Protein content of human AGS gastric adenocarcinoma cells (rows 1–351 of 5265)

AGS is a human gastric adenocarcinoma cell line that is widely used as a model of stomach cancer. Cells were grown untreated or exposed to combinations of postbiotics (bioactive products derived from beneficial microbes) with chemotherapy, and whole-cell proteins were measured by label-free data-independent mass spectrometry. This page pools all of these conditions to describe what the cells contain overall.

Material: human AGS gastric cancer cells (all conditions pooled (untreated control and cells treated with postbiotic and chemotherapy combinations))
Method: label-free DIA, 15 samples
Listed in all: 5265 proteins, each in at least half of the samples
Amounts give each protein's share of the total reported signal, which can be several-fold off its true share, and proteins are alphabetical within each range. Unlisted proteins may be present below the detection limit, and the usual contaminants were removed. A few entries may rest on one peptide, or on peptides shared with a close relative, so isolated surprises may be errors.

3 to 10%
Gene name	Accession
ACTB	P60709

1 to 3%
Gene	Accession
EEF1A1	P68104
H2AC11/H2AC7/H2AC12/…	P0C0S8
H2BC12/H2BC12L/H2BC5/…	O60814
H3C1	P68431
H4C1	P62805
KRT19	P08727
KRT8	P05787
S100A6	P06703
TUBA1B	P68363

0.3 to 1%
Gene name	Accession
ACTBL2	Q562R1
ANXA2	P07355
CALM1/CALM2/CALM3	P0DP23
CFL1	P23528
EEF1A2	Q05639
ENO1	P06733
GAPDH	P04406
HLA-A	P04439
HLA-B	P01889
HSP90AA1	P07900
HSP90AB1	P08238
HSPA1A/HSPA1B	P0DMV8
HSPA2	P54652
HSPA5	P11021
HSPA6	P17066
HSPA8	P11142
HSPE1	P61604
KRT18	P05783
LMNA	P02545
PFN1	P07737
PKM	P14618
PPIA	P62937
PRDX1	Q06830
RPS27A	P62979
S100A11	P31949
TUBB	P07437
TUBB2A	Q13885
TUBB4B	P68371
YWHAB	P31946
YWHAZ	P63104

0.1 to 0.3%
Symbol	Accession
ACTN1	P12814
ACTN4	O43707
AHNAK	Q09666
AHNAK2	Q8IVF2
ALDOA	P04075
ANXA1	P04083
ANXA3	P12429
ARF3	P61204
ARPC4	P59998
ATP5F1A	P25705
ATP5F1B	P06576
BAZ1A	Q9NRL2
C1QBP	Q07021
CALR	P27797
CAP1	Q01518
CLIC1	O00299
CLTC	Q00610
CRIP1	P50238
CS	O75390
CTSD	P07339
DSTN	P60981
EEF1G	P26641
EEF2	P13639
EFTUD2	Q15029
EIF4A1	P60842
EIF5A	P63241
ERP29	P30040
EZR	P15311
FLNA	P21333
FLNB	O75369
GSTP1	P09211
H1-4	P10412
H1-5	P16401
H3-7	Q5TEC6
HNRNPA1	P09651
HNRNPA2B1	P22626
HNRNPC	P07910
HSP90B1	P14625
HSPA9	P38646
HSPD1	P10809
ISG15	P05161
KRT7	P08729
LDHA	P00338
LDHB	P07195
LGALS1	P09382
LGALS3	P17931
MAL2	Q969L2
MDH2	P40926
MYH9	P35579
MYL12B/MYL12A	O14950
MYL6	P60660
NCL	P19338
NME2	P22392
NPM1	P06748
OTP	Q5XKR4
P4HB	P07237
PABPC1	P11940
PDIA3	P30101
PGD	P52209
PGK1	P00558
PGM3	O95394
PLEC	Q15149
PPA1	Q15181
PPIB	P23284
PRDX3	P30048
RAB11B	Q15907
RAB1B	Q9H0U4
RACK1	P63244
RAN	P62826
RBM10	P98175
RPL12	P30050
RPL18	Q07020
RPL4	P36578
RPL7	P18124
RPLP0	P05388
RPLP2	P05387
RPS15A	P62244
RPS16	P62249
RPS2	P15880
RPS25	P62851
RPS3	P23396
RPS3A	P61247
RPS8	P62241
RPSA	P08865
S100A10	P60903
S100P	P25815
SLC25A5	P05141
TAGLN	Q01995
TAGLN2	P37802
TMSB10	P63313
TPI1	P60174
TPM3	P06753
TPM4	P67936
TRAP1	Q12931
TRIM28	Q13263
TUBB6	Q9BUF5
TUFM	P49411
TXN	P10599
VDAC2	P45880
VPS37A	Q8NEZ2

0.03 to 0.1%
Gene name	Accession
ACLY	P53396
ACOT9	Q9Y305
ACTR2	P61160
AHCY	P23526
AK3	Q9UIJ7
AKR1B1	P15121
ALDH2	P05091
ALDOC	P09972
APMAP	Q9HDC9
ASPH	Q12797
ATP1A1	P05023
ATP5F1C	P36542
CALU	O43852
CANX	P27824
CAPN1	P07384
CAPZB	P47756
CCT2	P78371
CCT3	P49368
CCT4	P50991
CCT6A	P40227
CCT8	P50990
CEBPZ	Q03701
CENPF	P49454
CHMP2A	O43633
CNN2	Q99439
COX4I1	P13073
COX5B	P10606
CYB5R3	P00387
DARS1	P14868
DDOST	P39656
DDX39B	Q13838
DDX3X	O00571
DDX5	P17844
DHX9	Q08211
DLST	P36957
DPYSL5	Q9BPU6
ECHS1	P30084
EEF1B2	P24534
EEF1D	P29692
EIF2S1	P05198
EIF2S3	P41091
EIF4A3	P38919
EPPK1	P58107
ERP44	Q9BS26
ETHE1	O95571
FABP5	Q01469
FBL	P22087
FDXR	P22570
FKBP1A	P62942
FUBP1	Q96AE4
FUS	P35637
GANAB	Q14697
GDI2	P50395
GLO1	Q04760
GLRX3	O76003
GOT2	P00505
GPI	P06744
GSTO1	P78417
H1-0	P07305
H2AZ1/H2AZ2	P0C0S5
H2BC20P/H2BC19P	Q6DN03
HADHB	P55084
HDGF	P51858
HEXB	P07686
HMGB1	P09429
HMGB1P1	B2RPK0
HNRNPH1	P31943
HNRNPK	P61978
HNRNPM	P52272
HNRNPR	O43390
HNRNPU	Q00839
HSPA1L	P34931
HSPB1	P04792
HSPH1	Q92598
IDH2	P48735
IQGAP1	P46940
ITPR3	Q14573
LAMP1	P11279
LMNB1	P20700
LRPPRC	P42704
LRRC59	Q96AG4
MACROH2A1	O75367
MAP4	P27816
MDH1	P40925
MIF	P14174
MRPL11	Q9Y3B7
MSH6	P52701
MYH11	P35749
MYH14	Q7Z406
NAMPT	P43490
NONO	Q15233
NQO1	P15559
NUP133	Q8WUM0
PAFAH1B3	Q15102
PARK7	Q99497
PARP1	P09874
PAWR	Q96IZ0
PCBP1	Q15365
PCBP2	Q15366
PCNA	P12004
PDIA4	P13667
PDIA6	Q15084
PDLIM1	O00151
PFKP	Q01813
PGAM1	P18669
PHB1	P35232
PHB2	Q99623
PNP	P00491
PPP2CB	P62714
PPP2R1A	P30153
PRDX2	P32119
PRDX6	P30041
PRKCSH	P14314
PRKDC	P78527
PRMT1	Q99873
PSAP	P07602
PSMA7	O14818
PSME1	Q06323
PTGES3	Q15185
RAB32	Q13637
RAB5A	P20339
RAB7A	P51149
RAC1	P63000
RALY	Q9UKM9
RBM14	Q96PK6
RBM39	Q14498
RHOC	P08134
RNPEP	Q9H4A4
RO60	P10155
RPL10A	P62906
RPL11	P62913
RPL13	P26373
RPL13A	P40429
RPL14	P50914
RPL17	P18621
RPL18A	Q02543
RPL22	P35268
RPL23	P62829
RPL23A	P62750
RPL24	P83731
RPL26	P61254
RPL27	P61353
RPL27A	P46776
RPL28	P46779
RPL3	P39023
RPL30	P62888
RPL31	P62899
RPL34	P49207
RPL35	P42766
RPL38	P63173
RPL3L	Q92901
RPL5	P46777
RPL6	Q02878
RPL7A	P62424
RPL8	P62917
RPL9	P32969
RPN1	P04843
RPN2	P04844
RPS11	P62280
RPS12	P25398
RPS13	P62277
RPS18	P62269
RPS19	P39019
RPS20	P60866
RPS4X	P62701
RPS5	P46782
RPS6	P62753
RPS7	P62081
RPS9	P46781
RRBP1	Q9P2E9
RTN4	Q9NQC3
SERBP1	Q8NC51
SERPINB1	P30740
SERPINH1	P50454
SETSIP	P0DME0
SFN	P31947
SFPQ	P23246
SHMT2	P34897
SLC25A3	Q00325
SNRPB/SNRPN	P14678
SNRPD3	P62318
SNU13	P55769
SOD1	P00441
SPTBN1	Q01082
SRSF1	Q07955
SSB	P05455
STIP1	P31948
SUB1	P53999
TALDO1	P37837
TKT	P29401
TMED9	Q9BVK6
TMSB4X	P62328
TOP1	P11387
TPM1	P09493
TPM2	P07951
TPT1	P13693
TSC2	P49815
TUBA1C	Q9BQE3
TUBA3C/TUBA3D	P0DPH7
TUBB3	Q13509
TXNDC5	Q8NBS9
UBA1	P22314
UBE2N	P61088
UQCRC1	P31930
USP14	P54578
VAT1	Q99536
VCP	P55072
VDAC1	P21796
WDR1	O75083
YBX3	P16989
YWHAE	P62258

The simple-epithelium keratins 8, 18 and 19 rank near the top, as expected for a carcinoma of glandular origin, alongside cytoplasmic actin, tubulins, histones and S100 proteins. Glycolytic enzymes (GAPDH, pyruvate kinase, enolase) and chaperones such as HSP90 and HSP70 family members are also prominent. Because treated and untreated cells are pooled, drug-induced stress proteins may contribute to the ranking.